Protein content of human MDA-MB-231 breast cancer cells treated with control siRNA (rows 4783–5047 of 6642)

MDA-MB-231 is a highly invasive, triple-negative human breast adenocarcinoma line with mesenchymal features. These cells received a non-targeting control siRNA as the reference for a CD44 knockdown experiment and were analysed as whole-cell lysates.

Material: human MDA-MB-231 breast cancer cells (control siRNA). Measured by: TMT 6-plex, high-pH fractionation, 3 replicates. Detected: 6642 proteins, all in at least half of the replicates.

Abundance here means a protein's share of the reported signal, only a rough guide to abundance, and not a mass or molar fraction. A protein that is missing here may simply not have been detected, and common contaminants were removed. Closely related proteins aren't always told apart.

| rank | gene | share (ppm) |
| --- | --- | --- |
| 4783 | BTBD1 | 18 |
| 4784 | ZFYVE21 | 18 |
| 4785 | MND1 | 18 |
| 4786 | AAMDC | 18 |
| 4787 | MIDEAS | 18 |
| 4788 | SNX30 | 18 |
| 4789 | FAM177A1 | 18 |
| 4790 | PTBP3 | 18 |
| 4791 | SHKBP1 | 18 |
| 4792 | WDR54 | 18 |
| 4793 | USP25 | 18 |
| 4794 | GCSH | 18 |
| 4795 | SMG7 | 18 |
| 4796 | C1orf122 | 18 |
| 4797 | C5orf22 | 18 |
| 4798 | CCDC25 | 18 |
| 4799 | TMEM263 | 18 |
| 4800 | POP7 | 18 |
| 4801 | GRB10 | 18 |
| 4802 | RIPK2 | 18 |
| 4803 | ISG20L2 | 18 |
| 4804 | SAP30 | 18 |
| 4805 | PKP3 | 18 |
| 4806 | PTEN | 18 |
| 4807 | NGRN | 18 |
| 4808 | PHYHD1 | 18 |
| 4809 | YAE1 | 18 |
| 4810 | RPP38 | 18 |
| 4811 | TMEM9 | 18 |
| 4812 | ENO3 | 18 |
| 4813 | PHF14 | 18 |
| 4814 | PNPLA4 | 18 |
| 4815 | CENPK | 18 |
| 4816 | CRBN | 18 |
| 4817 | PFKFB3 | 18 |
| 4818 | SAP130 | 18 |
| 4819 | SETD1A | 18 |
| 4820 | CDKN2AIPNL | 18 |
| 4821 | ATL1 | 18 |
| 4822 | POMP | 18 |
| 4823 | EDEM1 | 18 |
| 4824 | FAM8A1 | 18 |
| 4825 | LMF2 | 18 |
| 4826 | BNIP2 | 18 |
| 4827 | CCND1 | 18 |
| 4828 | SLC33A1 | 18 |
| 4829 | KSR1 | 18 |
| 4830 | CCDC32 | 18 |
| 4831 | WDR7 | 18 |
| 4832 | CWF19L2 | 18 |
| 4833 | ALG6 | 18 |
| 4834 | RRAGA | 18 |
| 4835 | HIVEP1 | 18 |
| 4836 | PPP1R37 | 18 |
| 4837 | ZNF609 | 18 |
| 4838 | VWA8 | 18 |
| 4839 | DYNLL2 | 18 |
| 4840 | PPP2R5A | 18 |
| 4841 | INTS14 | 18 |
| 4842 | SIRT5 | 18 |
| 4843 | DPY19L1 | 18 |
| 4844 | PLA2G15 | 18 |
| 4845 | NCKIPSD | 18 |
| 4846 | HMG20B | 18 |
| 4847 | COL7A1 | 18 |
| 4848 | NAV3 | 17 |
| 4849 | SRXN1 | 17 |
| 4850 | ATF7IP | 17 |
| 4851 | PLEKHA7 | 17 |
| 4852 | MRPS16 | 17 |
| 4853 | FCHSD1 | 17 |
| 4854 | R3HCC1 | 17 |
| 4855 | ABRACL | 17 |
| 4856 | AP5Z1 | 17 |
| 4857 | YIPF5 | 17 |
| 4858 | KHDC4 | 17 |
| 4859 | RHPN2 | 17 |
| 4860 | RAP1A | 17 |
| 4861 | MAPK7 | 17 |
| 4862 | REEP4 | 17 |
| 4863 | SPG7 | 17 |
| 4864 | FAM83D | 17 |
| 4865 | MED18 | 17 |
| 4866 | SNAPC1 | 17 |
| 4867 | SUMO4 | 17 |
| 4868 | TOR3A | 17 |
| 4869 | DHX34 | 17 |
| 4870 | SKA1 | 17 |
| 4871 | RPP25 | 17 |
| 4872 | CIC | 17 |
| 4873 | KAT8 | 17 |
| 4874 | POLR2I | 17 |
| 4875 | GALNS | 17 |
| 4876 | SF3B5 | 17 |
| 4877 | P4HTM | 17 |
| 4878 | HELZ | 17 |
| 4879 | F5H5P2 | 17 |
| 4880 | TFAP4 | 17 |
| 4881 | ZNF512 | 17 |
| 4882 | ZNF593 | 17 |
| 4883 | DCBLD2 | 17 |
| 4884 | TSC1 | 17 |
| 4885 | CASC3 | 17 |
| 4886 | SLC44A1 | 17 |
| 4887 | NBEA | 17 |
| 4888 | UBL5 | 17 |
| 4889 | MICB | 17 |
| 4890 | CREBBP | 17 |
| 4891 | PINX1 | 17 |
| 4892 | SEC11C | 17 |
| 4893 | FLYWCH2 | 17 |
| 4894 | ARHGAP23 | 17 |
| 4895 | RB1CC1 | 17 |
| 4896 | UBE2L6 | 17 |
| 4897 | YIPF3 | 17 |
| 4898 | PSMB10 | 17 |
| 4899 | KLHL11 | 17 |
| 4900 | ALKBH3 | 17 |
| 4901 | PLPP2 | 17 |
| 4902 | TMEM181 | 17 |
| 4903 | GPALPP1 | 17 |
| 4904 | TMBIM6 | 17 |
| 4905 | RBSN | 17 |
| 4906 | NDUFA7 | 17 |
| 4907 | CARNMT1 | 17 |
| 4908 | OXNAD1 | 17 |
| 4909 | CCNL1 | 17 |
| 4910 | MKKS | 17 |
| 4911 | PKLR | 17 |
| 4912 | AVL9 | 17 |
| 4913 | SGMS1 | 17 |
| 4914 | OSBPL6 | 17 |
| 4915 | NDUFS8 | 17 |
| 4916 | GPATCH11 | 17 |
| 4917 | FRMD4A | 17 |
| 4918 | IQCB1 | 17 |
| 4919 | BCKDK | 17 |
| 4920 | PEX11B | 17 |
| 4921 | RTKN | 17 |
| 4922 | CTDSPL2 | 17 |
| 4923 | AKAP11 | 17 |
| 4924 | NEK4 | 17 |
| 4925 | RAD1 | 17 |
| 4926 | UXT | 17 |
| 4927 | RAB43 | 17 |
| 4928 | BBX | 17 |
| 4929 | FANCB | 17 |
| 4930 | TEX30 | 17 |
| 4931 | NFRKB | 17 |
| 4932 | CLDND1 | 17 |
| 4933 | PLEKHF2 | 17 |
| 4934 | PKMYT1 | 17 |
| 4935 | SYF2 | 16 |
| 4936 | HECTD4 | 16 |
| 4937 | CENPN | 16 |
| 4938 | NKIRAS1 | 16 |
| 4939 | EIF4EBP1 | 16 |
| 4940 | RXRB | 16 |
| 4941 | LYPLAL1 | 16 |
| 4942 | PGPEP1 | 16 |
| 4943 | VEZT | 16 |
| 4944 | GTPBP3 | 16 |
| 4945 | MIEF1 | 16 |
| 4946 | NPEPL1 | 16 |
| 4947 | CPTP | 16 |
| 4948 | TSPAN14 | 16 |
| 4949 | RBM33 | 16 |
| 4950 | KDM6A | 16 |
| 4951 | RFX5 | 16 |
| 4952 | EEF2K | 16 |
| 4953 | BCAM | 16 |
| 4954 | NDUFB5 | 16 |
| 4955 | NFKBIE | 16 |
| 4956 | SOX9 | 16 |
| 4957 | ASB6 | 16 |
| 4958 | INSR | 16 |
| 4959 | SLC2A14 | 16 |
| 4960 | TCF20 | 16 |
| 4961 | RHOF | 16 |
| 4962 | GPSM1 | 16 |
| 4963 | AGAP3 | 16 |
| 4964 | MIB1 | 16 |
| 4965 | TRIM2 | 16 |
| 4966 | PXDN | 16 |
| 4967 | ICMT | 16 |
| 4968 | MTMR14 | 16 |
| 4969 | RHOT1 | 16 |
| 4970 | CBX4 | 16 |
| 4971 | LENG1 | 16 |
| 4972 | ZNF428 | 16 |
| 4973 | ESRRA | 16 |
| 4974 | BARD1 | 16 |
| 4975 | DEGS1 | 16 |
| 4976 | TTF2 | 16 |
| 4977 | HIGD1A | 16 |
| 4978 | PLAT | 16 |
| 4979 | SMG5 | 16 |
| 4980 | DIPK1A | 16 |
| 4981 | CHCHD6 | 16 |
| 4982 | GINS2 | 16 |
| 4983 | MAGED1 | 16 |
| 4984 | MED6 | 16 |
| 4985 | HACD2 | 16 |
| 4986 | RPS6KB1 | 16 |
| 4987 | NAB1 | 16 |
| 4988 | MZT2A | 16 |
| 4989 | FARP2 | 16 |
| 4990 | ITM2B | 16 |
| 4991 | IXL | 16 |
| 4992 | TASOR2 | 16 |
| 4993 | RAD51 | 16 |
| 4994 | HMOX1 | 16 |
| 4995 | ZFYVE19 | 16 |
| 4996 | GAMT | 16 |
| 4997 | DUSP4 | 16 |
| 4998 | GON7 | 16 |
| 4999 | AES | 16 |
| 5000 | MYH4 | 16 |
| 5001 | UBA7 | 16 |
| 5002 | CDC25C | 16 |
| 5003 | DGLUCY | 16 |
| 5004 | SLC41A3 | 16 |
| 5005 | UBE2E3 | 16 |
| 5006 | VMA22 | 16 |
| 5007 | NUBPL | 16 |
| 5008 | ME3 | 16 |
| 5009 | ASF1B | 16 |
| 5010 | GABARAPL1 | 16 |
| 5011 | TFE3 | 16 |
| 5012 | STARD3NL | 16 |
| 5013 | MRPL27 | 16 |
| 5014 | TRIM24 | 16 |
| 5015 | F8A1 | 16 |
| 5016 | DPAGT1 | 16 |
| 5017 | BLM | 16 |
| 5018 | UBL7 | 16 |
| 5019 | TRIM36 | 16 |
| 5020 | MITD1 | 15 |
| 5021 | RBM7 | 15 |
| 5022 | OVCA2 | 15 |
| 5023 | PYROXD1 | 15 |
| 5024 | FRA10AC1 | 15 |
| 5025 | HSBP1 | 15 |
| 5026 | SLC12A2 | 15 |
| 5027 | STX17 | 15 |
| 5028 | C1orf52 | 15 |
| 5029 | GCA | 15 |
| 5030 | AMMECR1 | 15 |
| 5031 | CCN2 | 15 |
| 5032 | IP6K1 | 15 |
| 5033 | MMAA | 15 |
| 5034 | IFITM3 | 15 |
| 5035 | ATG4B | 15 |
| 5036 | SDC1 | 15 |
| 5037 | FHIT | 15 |
| 5038 | CLSTN1 | 15 |
| 5039 | LRATD2 | 15 |
| 5040 | WDR47 | 15 |
| 5041 | ATP7A | 15 |
| 5042 | CARHSP1 | 15 |
| 5043 | SUV39H2 | 15 |
| 5044 | SUPT4H1 | 15 |
| 5045 | GALC | 15 |
| 5046 | EPM2AIP1 | 15 |
| 5047 | PPP1R12C | 15 |